# Proteins co-purifying with nuclear-targeted misfolded VHL in Saccharomyces cerevisiae

Human VHL, a tumour suppressor that cannot fold properly without its partner proteins, is used in baker's yeast as a model misfolded protein that is cleared by the ubiquitin-proteasome system. Here VHL was fused to GFP and a nuclear localization signal and pulled down from yeast lysates with anti-GFP beads. The comparison is against cells expressing Flag-tagged VHL without GFP, which controls for proteins that stick to the beads. The SILAC-labelled lysates were mixed before the pull-down.

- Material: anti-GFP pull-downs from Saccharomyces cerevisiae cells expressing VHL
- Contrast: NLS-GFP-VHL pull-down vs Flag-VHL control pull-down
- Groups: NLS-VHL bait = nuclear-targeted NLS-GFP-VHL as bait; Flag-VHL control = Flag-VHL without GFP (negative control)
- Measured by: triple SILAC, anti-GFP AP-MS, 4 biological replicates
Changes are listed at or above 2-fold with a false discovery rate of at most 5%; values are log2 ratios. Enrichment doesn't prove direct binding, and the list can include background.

Of 534 proteins compared, 5 were enriched.

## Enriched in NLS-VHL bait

| gene | accession | name | log2 fold change | consistent replicates | q |
| --- | --- | --- | --- | --- | --- |
| CCT5 | P40413 | T-complex protein 1 subunit epsilon | +1.5 | 4/4 | 0.0006 |
| SSA2 | P10592 | Heat shock protein SSA2 | +1.3 | 4/4 | 0.0001 |
| SSA4 | P22202 | Heat shock protein SSA4 | +1.2 | 4/4 | 0.001 |
| TSA1 | P34760 | Peroxiredoxin TSA1 | +1.2 | 4/4 | 0.0004 |
| MKT1 | P40850 | Post-transcriptional regulator MKT1 | +1.1 | 4/4 | 0.01 |

The enriched proteins include the Hsp70 chaperones SSA2 and SSA4 and the chaperonin subunit CCT5, which fits chaperone engagement of a misfolded client in the nucleus. The peroxiredoxin TSA1 can also act as a chaperone. Because lysates from different strains were pooled before capture, a difference in a protein's abundance between strains can also appear as enrichment.